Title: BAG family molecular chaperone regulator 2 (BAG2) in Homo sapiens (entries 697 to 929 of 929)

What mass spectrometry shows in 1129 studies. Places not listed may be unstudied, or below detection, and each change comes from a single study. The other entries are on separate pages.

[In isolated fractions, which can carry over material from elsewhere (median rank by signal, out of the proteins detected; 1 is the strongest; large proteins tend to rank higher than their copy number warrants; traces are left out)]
- K562 cells, NP-40-soluble fraction [#800 of 5400 (1 study)]
- U2OS cells, nucleus [#530 of 2300 (2 studies, 370 to 680)]
- MOLM-14 cells, extracellular vesicles [#580 of 2800 (1 study)]
- HCT116 cells, nucleus [#670 of 3500 (3 studies, 640 to 780)]
- virions (Human betaherpesvirus 5 with Homo sapiens) [#600 of 2800 (1 study)]
- HCT116 cells, membranes [#720 of 3800 (1 study)]
- NBL-S cells, plasma membrane [#830 of 4800 (1 study)]
- SK-N-BE(2)-C cells, plasma membrane [#870 of 4900 (1 study)]
- NGP cells, plasma membrane [#920 of 5500 (1 study)]
- trophectoderm stem cells, nanovesicles [#570 of 2100 (1 study)]
- HEK293 cells, mitochondria [#1100 of 6900 (3 studies, 260 to 1200)]
- HCT116 cells, culture medium [#640 of 2500 (1 study)]
- engineered vascular tissue, soluble extract [#1200 of 8100 (1 study)]
- LAPC-4 cells, extracellular vesicles [#980 of 5600 (1 study)]
- bone marrow mesenchymal stromal cells, culture medium [#570 of 1900 (1 study)]
- vascular smooth muscle cells, extracellular vesicles [#810 of 3900 (1 study)]
- PANC-1 cells, extracellular vesicles [#660 of 2500 (1 study)]
- HCT116 cells, mitochondria [#690 of 2700 (1 study)]
- foreskin fibroblasts, cytoplasm [#1000 of 5900 (1 study)]
- PANC-1 cells, culture medium [#760 of 2800 (1 study)]
- KE-37 cells, centrosomes [#790 of 3000 (1 study)]
- ASC52telo cells, extracellular vesicles [#880 of 3700 (1 study)]
- Huh7 cells, cytoplasm [#1200 of 5700 (1 study)]
- A549 cells, late endosomes (Homo sapiens with Influenza A virus) [#1300 of 7200 (1 study)]
- virions (Zaire ebolavirus with Homo sapiens) [#910 of 3300 (1 study)]
- HEK293T cells, extracellular vesicles [#1000 of 4200 (1 study)]
- SHEP21N cells, membranes [#900 of 3200 (1 study)]
- NCI-H358 cells in decellularized lung scaffold, extracellular matrix extract (Homo sapiens with Rattus norvegicus) [#880 of 3000 (1 study)]
- fibroblasts, organelles (Homo sapiens with Murine respirovirus) [#1300 of 6700 (1 study)]
- naive pluripotent stem cells, chromatin [#1200 of 5600 (1 study)]
- SH-SY5Y cells, plasma membrane [#1100 of 4600 (1 study)]
- HEK293 cells, Sarkosyl-soluble fraction [#980 of 3300 (1 study)]
- brain white matter, myelin [#1200 of 4600 (1 study)]
- HEK293 cells, soluble fraction [#1100 of 4300 (1 study)]
- NB-EBC1 cells, plasma membrane [#1200 of 5000 (1 study)]
- A549 cells, early endosomes (Homo sapiens with Influenza A virus) [#1500 of 7400 (1 study)]
- HEK293T cells, microsomes [#1300 of 5600 (1 study)]
- glioblastoma cells, mitochondria-associated membranes [#1600 of 7500 (1 study)]
- fibroblasts, organelles [#1500 of 6700 (1 study)]
- HEK293F cells, cytoplasm [#1400 of 5700 (1 study)]
- LS1034 cells, culture medium [#1500 of 5700 (1 study)]
- fibroblasts, cytosol [#1600 of 6100 (1 study)]
- fibroblasts, nucleus (Homo sapiens with Murine respirovirus) [#2000 of 6600 (1 study)]

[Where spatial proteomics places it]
- nucleus [MRC-5 cells, fibroblasts]
- endoplasmic reticulum [MRC-5 cells, HFFF2 cells, iNeurons]

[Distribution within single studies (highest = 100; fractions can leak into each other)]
- bone cancer cell lines 100, endometrium cancer cell lines 77, haematopoietic and lymphoid cancer cell lines 66, lung cancer cell lines 62, down to biliary tract cancer cell lines 8
- hCMEC/D3 cells crude membranes 100, hCMEC/D3 cells plasma membrane 71, HBMEC/ciB cells crude membranes 28, HBMEC/ciB cells plasma membrane 22
- BT-549 cells 100, HCC1937 cells 97, HCC1569 cells 78, HCC1187 cells 65, down to SK-BR-3 cells 27
- CAL-51 cells 100, HCC1143 cells 75, SUM149PT cells 74, MDA-MB-157 cells 73, down to BT-20 cells 33
- HCC2157 cells 100, MDA-MB-231 cells 88, HCC1937 cells 81, BT-549 cells 80, down to SUM185PE cells 31
- JSQ-3 cells 100, SQ20B cells 32, SCC61 cells 23
- hepatic stellate cells 100, hepatocytes 15, liver sinusoidal endothelial cells 13, Kupffer cells 1
- foreskin fibroblasts 100, embryoid bodies 41, induced pluripotent stem cells 38
- RKO cells 100, HT-29 cells 99, induced pluripotent stem cells 36
- foreskin fibroblasts 100, embryonic stem cells 57, embryoid bodies 35
- foreskin fibroblasts 100, embryonic stem cells 52, embryoid bodies 39
- Caki-2 cells 100, ECRF24 cells 77, ACHN cells 70, A-498 cells 38, down to Caki-1 cells 18
- KG-1 cells 100, HEL92.1.7 cells 88, HL-60 cells 81, UT-7 cells 70, down to OCI-AML3 cells 10
- SH-4 cells 100, RPMI-7951 cells 74, SK-MEL-1 cells 69, A375 cells 36, down to SK-MEL-3 cells 20
- foreskin fibroblasts 100, 2102Ep cells 20, embryonic stem cells 7
- MKN cells 100, HFE cells 56, NUGC cells 48
- Jurkat cells 100, SK-N-AS cells 83, HEK293T cells 45, CAL-33 cells 9
- U2OS cells 100, HCT116 cells 78, RPE1 cells 47, HEK293T cells 33
- HuH-1 cells 100, HLE cells 67, HuH-6 cells 66, SNU-387 cells 59, down to SNU-182 cells 19
- Jurkat cells 100, A431 cells 79, NCI-H2030 cells 78, K562 cells 66, down to MCF7 cells 6
- H929 cells extracellular vesicles 100, U266 cells extracellular vesicles 26, MM.1S cells extracellular vesicles 10
- SW1990 cells 100, AsPC-1 cells 77, PANC-1 cells 63, MIA PaCa-2 cells 44, down to Panc 10.05 cells 5
- K562 cells 100, U2OS cells 91, RKO cells 50, HepG2 cells 31, down to LNCaP cells 8
- HuH-1 cells 100, HLE cells 67, Huh-6 cells 66, SNU-387 cells 59, down to SNU-182 cells 19
- NLF cells 100, NBL-S cells 56, SH-SY5Y cells 49
- astrocytes 100, GIN8 cells 65, GIN28 cells 34
- astrocytes membranes 100, GIN8 cells membranes 81, GIN28 cells membranes 39
- IGROV1 cells 100, CaOV3 cells 59, SK-OV-3 cells 55, ES-2 cells 55, down to KURAMOCHI cells 34
- MDA-MB-231 cells 100, BT-549 cells 84, MCF10A cells 23
- fractions of HEK293T cells: REEP5-positive ER membrane vesicles 100, microsomes 5, whole 3
- fractions of HEK293T cells: SEC61b-positive ER membrane vesicles 100, microsomes 28, whole 12
- fractions of MDA-MB-231 cells: blebbisomes 100, small extracellular vesicles 51, motile vesicles 49, large extracellular vesicles 29

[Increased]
- human A1847 ovarian cancer cells; dBET6-resistant vs parental: 1.5-fold (n=4)
- human A375 melanoma cells; gemcitabine (20 nM, 24 h) vs untreated: 1.5-fold (n=3)
- primary B cells isolated from human peripheral blood and cultured; EBV infection (2 days) vs uninfected: 1.6-fold (n=3)
- primary B cells isolated from human peripheral blood and cultured; EBV infection (4 days) vs uninfected: 2.8-fold (n=3)
- primary B cells isolated from human peripheral blood and cultured; EBV infection (7 days) vs uninfected: 3.6-fold (n=3)
- primary B cells isolated from human peripheral blood and cultured; EBV infection (14 days) vs uninfected: 3.6-fold (n=3)
- primary B cells isolated from human peripheral blood and cultured; EBV infection (28 days) vs uninfected: 3.5-fold (n=3)
- human BT-549 breast cancer cells vs human MCF-10A breast epithelial cells; BT-549 triple-negative breast cancer cells vs non-tumorigenic MCF-10A cells: 3.6-fold (n=9)
- human HCT116 colorectal cancer cells; BRG1 knockout after 8 months vs early time point: 1.5-fold (n=2)
- nucleoli isolated from GFP-NPM1 knock-in human HCT-116 cells expressing GFP nanobody; GFP-nb-killswitch vs GFP-nb alone: quantified only in 1x killswitch (n=4)
- crude chromatin fraction of human HEK293 cells; heat shock vs control: 1.8-fold (n=3)
- crude chromatin fraction of human HEK293 cells; heat shock followed by recovery vs control: 2-fold (n=3)
- urea-soluble insoluble fraction of human HEK293 cells transfected with huntingtin exon 1 constructs; Httex1 72Q vs Httex1 16Q: 3.4-fold (n=3)
- urea-soluble insoluble fraction of human HEK293 cells transfected with huntingtin exon 1 constructs; Httex1 72Q-GFP vs GFP alone: 2.7-fold (n=3)
- mitochondria isolated from human HEK293 cells; MG132 vs untreated, in wild type: 2.1-fold (n=3)
- human embryonic stem cell-derived skeletal muscle myotubes (GENEA016 line) differentiated in culture; testosterone, follistatin and myokine cocktail combined vs untreated: 2.7-fold (n=3)
- human embryonic stem cell-derived skeletal muscle myotubes (GENEA016 line) differentiated in culture; follistatin vs untreated: 2.3-fold (n=3)
- human HMC3 microglial cells; narciclasine (24 h) vs DMSO: 1.8-fold (n=3)
- human Huh7 hepatoma cells; MERS-CoV infection (24 h) vs mock: 1.4-fold (n=3)
- polysomes isolated from human Huh7 cells; poliovirus (3 h) vs mock: 1.7-fold (n=3)
- polysomes isolated from human Huh7 cells; poliovirus (4 h) vs mock: 2.5-fold (n=3)
- NP-40-insoluble fraction of human IMR90 lung fibroblasts; replicative senescent vs proliferative: 2.1-fold (n=4)
- NP-40-insoluble fraction of human IMR90 lung fibroblasts; replicative senescent vs proliferative, both ATP-supplemented: 1.6-fold (n=4)
- NP-40-soluble fraction of human IMR90 lung fibroblasts; replicative senescent vs proliferative, both ATP-supplemented: 1.6-fold (n=4)
- proliferative early-passage human IMR90 lung fibroblasts; Inflachromene (5 days) vs untreated: 1.6-fold (n=3)
- proliferative early-passage human IMR90 lung fibroblasts; DMAG-17 (3 days) vs untreated: 1.5-fold (n=3)
- human IMR90 lung fibroblasts; replicative senescence vs proliferative cells: 1.5-fold (n=4)
- small extracellular vesicles from the supernatant of human iPSC-derived astrocytes; JC polyomavirus infection (day 21) vs mock infection: 1.5-fold (n=4)
- small extracellular vesicles from the supernatant of human iPSC-derived astrocytes; JC polyomavirus infection (day 28) vs mock infection: 2-fold (n=4)
- decellularized extracellular matrix deposited by iPSC-derived cardiac fibroblasts; pro-fibrotic conditions (no bFGF, higher seeding density) vs control (bFGF): 2-fold (n=3)
- human iPSC-derived cardiomyocytes; day 60 vs day 5 of maturation, wild type: 2.3-fold (n=3)
- human iPSC-derived cardiomyocytes; day 60 vs day 5 of maturation, cTnC D65A mutant: 2.5-fold (n=3)
- human induced pluripotent stem cells differentiated into keratinocytes in culture; passage 0 vs day 17 of differentiation: 1.7-fold (n=5)
- lysosomes isolated by Lyso-IP from human K562 CRISPRi cells (total lysosomal extract); ATP6V1E1 knockdown vs non-targeting control: 1.6-fold (n=3)
- kidney organoids differentiated from human induced pluripotent stem cells; day 34 vs day 22 of differentiation: 1.9-fold (n=3)
- immortalized human KM155C25 skeletal muscle satellite cells; differentiation day 3 (72 h) vs proliferating myoblasts (day -1): 1.5-fold (n=3)
- immortalized human KM155C25 skeletal muscle satellite cells; differentiation day 4 (96 h) vs proliferating myoblasts (day -1): 1.6-fold (n=3)
- RNA-crosslinked protein interphase (OOPS) from human KU812 cells; RUNX1 depletion vs control: 1.5-fold (n=3)
- liver tissue from patients with hepatocellular carcinoma; hepatocellular carcinoma tumor vs adjacent non-tumor tissue: 2.4-fold (n=124)
- fresh-frozen tumour tissue from patients with liver or bile duct cancers; hepatocellular carcinoma vs intrahepatic cholangiocarcinoma on normal liver: 3.6-fold (n=6)
- immune cell-depleted cell pellets (tumor, hepatocyte and stromal cells) from liver tissue of patients with hepatocellular carcinoma; hepatocellular carcinoma tumor vs adjacent non-tumorous liver: 2.4-fold (n=29)
- laser-microdissected cells from FFPE lymph node tissue of a patient with composite lymphoma; classical Hodgkin lymphoma cells vs germinal centre B cells: 2.3-fold (n=4, technical repeats)
- human MCF-7 breast cancer cells; FGF2 (24 h) vs control: 2.1-fold (n=3)
- human MCF-7 breast cancer cells; FGF4 (24 h) vs control: 1.7-fold (n=3)
- human MDA-MB-231 breast cancer cells vs human MCF-10A breast epithelial cells; MDA-MB-231 triple-negative breast cancer cells vs non-tumorigenic MCF-10A cells: 4.3-fold (n=9)
- human induced pluripotent stem cell-derived retinal pigment epithelium monolayers; 12 h after enzymatic dissociation vs undissociated monolayer: 1.3-fold (n=3)
- human induced pluripotent stem cell-derived retinal pigment epithelium monolayers; 48 h after enzymatic dissociation vs undissociated monolayer: 1.7-fold (n=3)
- human RPE1 cells arrested in G1 with palbociclib; enlarged cells vs contact-inhibited cells, both in palbociclib for 6 days: 1.5-fold (n=3)
- human SH-SY5Y neuroblastoma cells; FT671 vs DMSO, undifferentiated: 1.7-fold (n=3)
- formalin-fixed paraffin-embedded soft tissue sarcoma tumours from patients; leiomyosarcoma vs undifferentiated pleomorphic sarcoma: 2.4-fold (n=10)
- culture supernatant of human THP-1 cells; TNF plus cycloheximide (24 h) vs before treatment: 1.7-fold (n=4)
- human WI-38 fibroblasts made senescent by etoposide treatment; RAD23B siRNA vs non-targeting control siRNA, in etoposide-induced senescent cells: 1.4-fold (n=4)

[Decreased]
- human 22Rv1 prostate cancer cells vs human RWPE-1 benign prostate epithelial cells; 22Rv1 prostate cancer cells vs benign RWPE-1 cells, both in MEM: 4.4-fold (n=3)
- human cerebral organoids derived from stem cells; day 25 vs day 0 of differentiation: 2.5-fold (n=4)
- human cerebral organoids derived from stem cells; day 43 vs day 0 of differentiation: 2.4-fold (n=4)
- human cerebral organoids derived from stem cells; day 70 vs day 0 of differentiation: 2.7-fold (n=4)
- human cerebral organoids derived from stem cells; day 120 vs day 0 of differentiation: 2.4-fold (n=4)
- formalin-fixed paraffin-embedded tissue from colorectal cancer patients; primary colorectal cancer tumour vs normal colon tissue: 2.7-fold (n=16)
- differentiated epithelial cells of human colon organoids grown in vitro vs stem cells of human colon organoids grown in vitro; differentiated cells vs stem cells: 1.6-fold (n=3)
- primary human coronary artery endothelial cells cultured for 7 days; 1% O2 vs 20% O2 for 7 days: 1.5-fold (n=5)
- 10-week cortical organoids differentiated from human induced pluripotent stem cells vs human induced pluripotent stem cells (UCLiOO017-A-1 line); cortical organoids (IDMA medium) vs undifferentiated iPSCs: quantified only in iPSC (n=3)
- normal human dermal fibroblasts cultured in vitro; conversion into adipocyte-like cells vs non-converted fibroblasts: 1.8-fold (n=6)
- human neural stem cells differentiated in culture for 14 days vs human neural stem cells in culture; 14 days of differentiation (PBS) vs undifferentiated: 1.6-fold (n=3)
- human neocortex-derived neuroepithelial stem cell cultures; 120 days of differentiation vs undifferentiated stem cells: 2-fold (n=2)
- embryoid bodies differentiated from human H9 embryonic stem cells vs human H9 embryonic stem cells; embryoid body differentiation vs undifferentiated stem cells: 1.6-fold (n=3)
- embryoid bodies differentiated from human HS980 embryonic stem cells vs human HS980 embryonic stem cells; embryoid body differentiation vs undifferentiated stem cells: 1.3-fold (n=3)
- cytosolic fraction of human HEK293 cells; MG132 vs untreated, in wild type: 1.6-fold (n=3)
- human induced pluripotent stem cells undergoing hepatogenic differentiation; day 12 of hepatogenic differentiation vs day 0 undifferentiated: 1.8-fold (n=4)
- human induced pluripotent stem cells undergoing hepatogenic differentiation; day 12 of HC3X differentiation vs day 0 undifferentiated: 2.1-fold (n=4)
- human induced pluripotent stem cells undergoing hepatogenic differentiation; day 20 of HC3X differentiation vs day 0 undifferentiated: 2-fold (n=4)
- hepatic progenitor cells (day 9 of differentiation) derived from human embryonic stem cells; HNF4A DNA-binding domain deletion vs wild type, at day 9: 1.8-fold (n=4)
- human HFF-1 foreskin fibroblasts; HCMV infection (72 h) vs mock, in wild-type cells: 1.7-fold (n=4)
- human HFF-1 foreskin fibroblasts; HCMV infection (72 h) vs mock, in ZAP knockout cells: 1.8-fold (n=4)
- human HL-60 clone 15 cells; sodium butyrate (0.5 mM, 5 days) vs undifferentiated: 1.7-fold (n=4)
- human HL-60 clone 15 cells; sodium butyrate plus IL-5 (5 days) vs undifferentiated: 2-fold (n=4)
- human hiPSC-derived Ngn2-induced neurons vs human hiPSCs; Ngn2-induced neurons (18 days) vs hiPSCs: 2.2-fold (n=2)
- H9 human embryonic stem cells differentiating into induced neurons by NGN2 induction; day 4 vs day 0 of neuronal differentiation: 1.5-fold (n=2)
- H9 human embryonic stem cells differentiating into induced neurons by NGN2 induction; day 6 vs day 0 of neuronal differentiation: 1.7-fold (n=2)
- H9 human embryonic stem cells differentiating into induced neurons by NGN2 induction; day 8 vs day 0 of neuronal differentiation: 1.6-fold (n=2)
- H9 human embryonic stem cells differentiating into induced neurons by NGN2 induction; day 10 vs day 0 of neuronal differentiation: 1.8-fold (n=2)
- H9 human embryonic stem cells differentiating into induced neurons by NGN2 induction; day 12 vs day 0 of neuronal differentiation: 1.8-fold (n=2)
- human iPSC-derived cells carrying doxycycline-inducible NGN2, cultured feeder-free; day 7 of neuronal induction vs undifferentiated iPSCs: 4.1-fold (n=3)
- human iPSC-derived cells carrying doxycycline-inducible NGN2, cultured feeder-free; day 14 of neuronal induction vs undifferentiated iPSCs: 4.8-fold (n=3)
- human induced pluripotent stem cells 201B7 vs human dermal fibroblasts HDF1388 in culture; iPSC 201B7 vs parental dermal fibroblasts: 7.5-fold (n=3)
- infrarenal abdominal aorta tissue from human adults; aneurysm tissue without thrombus vs control aorta: 1.8-fold (n=5)
- human induced pluripotent stem cells differentiated into keratinocytes in culture; day 17 of differentiation vs day 0: 4.3-fold (n=5)
- human KOLF2.1J iPSCs differentiated into neurons in culture; day 3 of neuronal differentiation vs undifferentiated iPSCs: 1.9-fold (n=5)
- human KOLF2.1J iPSCs differentiated into neurons in culture; day 7 of neuronal differentiation vs undifferentiated iPSCs: 2.7-fold (n=5)
- human KOLF2.1J iPSCs differentiated into neurons in culture; day 10 of neuronal differentiation vs undifferentiated iPSCs: 2.7-fold (n=5)
- human KOLF2.1J iPSCs differentiated into neurons in culture; day 14 of neuronal differentiation vs undifferentiated iPSCs: 3.3-fold (n=5); this study has 2 more such comparisons
- human NGN3-inducible iPSC-derived neurons (NGN3m line) differentiated in culture; day 5 vs day 0 of doxycycline-induced NGN3 differentiation: 1.7-fold (n=3)
- human Ff-I01 iPSCs differentiated into hepatocyte-like cells in 2D culture; day 4 of differentiation vs day 0 iPSCs: 1.5-fold (n=2)
- human Ff-I01 iPSCs differentiated into hepatocyte-like cells in 2D culture; day 7 of differentiation vs day 0 iPSCs: 2-fold (n=3)
- human Ff-I01 iPSCs differentiated into hepatocyte-like cells in 2D culture; day 9 of differentiation vs day 0 iPSCs: 2.8-fold (n=3)
- human Ff-I01 iPSCs differentiated into hepatocyte-like cells in 2D culture; day 11 of differentiation vs day 0 iPSCs: 3.1-fold (n=3); this study has 3 more such comparisons
- human jejunal enteroids derived from adult stem cells; basal-out suspension culture vs Matrigel culture, both in differentiation medium for 6 days: 2.1-fold (n=4)
- human jejunal enteroids derived from adult stem cells; apical-out suspension culture vs Matrigel culture, both in differentiation medium for 6 days: 6.5-fold (n=4)
- human K029A melanoma cells; chronic BRAF-inhibitor resistant vs parental, both DMSO-treated: 1.7-fold (n=3)
- RIPA-insoluble protein fraction of human liver tissue; severe alcohol-related hepatitis vs healthy liver: 1.6-fold (n=11)
- human LNCaP prostate cancer cells vs human RWPE-1 benign prostate epithelial cells; LNCaP prostate cancer cells vs benign RWPE-1 cells, both in MEM: 2.4-fold (n=3)
- human LUHMES cells differentiated towards neurons in culture; day 15 of differentiation vs day 0, wild type: 6.5-fold (n=3)
- human MCF7 breast cancer cells; STARD7 shRNA knockdown vs control shRNA: 1.7-fold (n=3)
- human MCF7 breast cancer cells; tamoxifen-resistant (TAMR) vs parental, both serum-starved and unstimulated: 1.7-fold (n=3)
- human MDA-MB-231 breast cancer cells; palbociclib (7 days) vs DMSO, in serum-containing medium: 1.5-fold (n=2)
- human MDA-MB-231 breast cancer cells; palbociclib (7 days) vs DMSO, serum-free medium for the last 24 h: 1.3-fold (n=3)
- extracellular vesicles secreted by human MOLM-14 acute myeloid leukemia cells; 100 nM crenolanib vs DMSO control: 1.5-fold (n=3)
- extracellular vesicles secreted by human MOLM-14 acute myeloid leukemia cells; 10 nM crenolanib plus 50 nM HPI-1 vs DMSO control: 1.5-fold (n=3)
- pancreatic cells differentiated in vitro from human embryonic stem cell line HUES8; day 59 duct-like organoids vs day 13 pancreatic progenitors: 2.6-fold (n=3)
- human ReNcell neural stem cells differentiated into neurons; day 3 vs day 0 of neuronal induction, 2D culture: 1.7-fold (n=2)
- human ReNcell neural stem cells differentiated into neurons; day 8 vs day 0 of neuronal induction, 2D culture: 1.8-fold (n=2)
- human ReNcell neural stem cells differentiated into neurons; day 18 vs day 0 of neuronal induction, 2D culture: 1.7-fold (n=2)
- human ReNcell neural stem cells differentiated into neurons; day 18 vs day 0 of neuronal induction, 3D culture: 1.6-fold (n=2)
- human SH-SY5Y neuroblastoma cells; differentiated vs undifferentiated, wild type: 1.5-fold (n=3)
- full-thickness skin biopsies from leg wounds of healthy older adults; 2 days after wounding vs 1 day after wounding: 1.4-fold (n=14)
- full-thickness skin biopsies from leg wounds of healthy older adults; 7 days after wounding vs 1 day after wounding: 1.4-fold (n=14)
- formalin-fixed paraffin-embedded soft tissue sarcoma tumours from patients; synovial sarcoma vs undifferentiated pleomorphic sarcoma: 1.6-fold (n=8)
- human pluripotent stem cells differentiating into cerebral organoids; 4 days vs 0 min of differentiation: 2.1-fold (n=4)
- human pluripotent stem cells differentiating into cerebral organoids; 8 days vs 0 min of differentiation: 2.2-fold (n=4)
- human SUM159 breast cancer cells; MZ1-resistant vs parental: 1.6-fold (n=4)
- PMA-differentiated human THP-1 macrophages vs human THP-1 cells; PMA-differentiated M0 macrophages vs undifferentiated THP-1 monocytes: 1.7-fold (n=3)
- tissue-engineered human veins; reconditioning with whole blood vs decellularized: 1.5-fold (n=15)

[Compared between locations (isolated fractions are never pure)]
- Homo sapiens; embryonal carcinoma cells vs foreskin fibroblasts: 4.5-fold lower (n=3)
- guanidine-HCl extracts of thoracic aortic aneurysm tissue from patients; anion exchange late peak vs protein extract: quantified only in Protein extract (n=4)
- guanidine-HCl extracts of thoracic aortic aneurysm tissue from patients; heparin cation exchange peak vs protein extract: 6.7-fold lower (n=4)
- Homo sapiens CD4+ T cells; membrane/organelle fraction vs cytosol, resting cells: 1.8-fold higher (n=3)
- Homo sapiens cultured cells; nucleus vs cytoplasm in mock-infected cells: 2.4-fold higher (n=4)
- Homo sapiens; cultured fibroblasts vs cultured keratinocytes: 20-fold higher (n=5)
- Homo sapiens; embryonic stem cells vs foreskin fibroblasts: 14-fold lower (n=3)
- laser-microdissected epithelial cells from human fallopian tube lesions and high-grade serous carcinoma; FOXJ1-positive vs FOXJ1-negative epithelium: 2.1-fold higher (n=25)
- Homo sapiens; fibroblasts vs embryonic stem cells: 1.9-fold higher (n=3)
- Homo sapiens; fibroblastic focus vs adjacent alveoli: 2.8-fold higher (n=6)
- laser-capture microdissected formalin-fixed lung tissue from humans; fibroblastic foci vs IPF alveoli: 4-fold lower (n=12)
- Homo sapiens; fibroblasts vs iPSCs: 2.6-fold higher (n=3)
- Homo sapiens; foreskin fibroblasts vs H9 embryonic stem cells: 1.7-fold higher (n=3)
- Homo sapiens; foreskin fibroblasts vs HS980 embryonic stem cells: 1.9-fold higher (n=3)
- Homo sapiens foreskin fibroblasts; nuclear vs cytoplasmic fraction, mock-infected: 9.8-fold higher (n=3)
- Homo sapiens plasma membrane; HBMEC/ciB vs hCMEC/D3 plasma membrane: 2.9-fold lower (n=3)
- Homo sapiens; immortalized HCMEC/D3 cells vs primary HBMVEC: 2.2-fold higher (n=3)
- human HEK293T cells expressing cleavable epitope-tagged SEC61b; microsomes vs cell lysate: 2-fold higher (n=3)
- Homo sapiens; hepatic stellate cells vs hepatocytes: 6.7-fold higher (n=3)
- Homo sapiens; HT-29 cells vs iPSCs: 2.8-fold higher (n=3)
- Homo sapiens; HUVECs vs iPSCs: 1.9-fold higher (n=3)
- Homo sapiens; KURAMOCHI vs CAOV3 cells: 1.7-fold lower (n=6)
- Homo sapiens; MCF-7 vs HEK293 cells: 10-fold lower (n=3)
- Homo sapiens; ductal organoids vs exocrine tissue: 8.9-fold higher (n=2)
- Homo sapiens; islets vs exocrine tissue, non-pregnant: 1.9-fold higher (n=6)
- Homo sapiens; stroma vs tumor epithelium: 3.5-fold higher (n=15)
- Homo sapiens; PC3 vs 22RV1 cells, both vehicle controls in full medium: 2.9-fold higher (n=2)
- Homo sapiens; RKO cells vs iPSCs: 2.8-fold higher (n=3)
- Homo sapiens; skull vs pelvis: 1.6-fold higher (n=15)
- Homo sapiens; subacromial bursa vs supraspinatus tendon: 1.3-fold lower (n=7)

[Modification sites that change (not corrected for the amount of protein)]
- K9 ubiquitination (GlyGly-lysine) (O95816): human meningeal cells derived from primary cells, cultured in vitro; TRAF7 knockdown vs GFP shRNA control: 2.3-fold lower (n=3)
- S18 phosphorylation (O95816): human PANC-1 pancreatic carcinoma cells; vvDD-IL2 vaccinia virus infection vs mock: 3-fold higher (n=4)
- S20 phosphorylation (O95816): human RPE1 epithelial cells; DYRK1B-SFB overexpression (doxycycline, 36 h) vs DYRK1B control line: 1.5-fold higher (n=2)
- S20 phosphorylation (O95816): human pluripotent stem cells differentiating into cerebral organoids; 4 days vs 0 min of differentiation: 1.5-fold lower (n=4)
- S20 phosphorylation (O95816): human pluripotent stem cells differentiating into cerebral organoids; 8 days vs 0 min of differentiation: 2.1-fold lower (n=4)